Thiocysteine

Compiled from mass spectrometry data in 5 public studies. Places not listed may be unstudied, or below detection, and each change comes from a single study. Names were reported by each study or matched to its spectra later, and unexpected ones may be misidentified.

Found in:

* blood plasma (Homo sapiens)	2 studies
* blood serum (Homo sapiens)	1 study
* CD8 CAR-T cells (Mus musculus)	1 study
* bone marrow-derived macrophages (Mus musculus)	1 study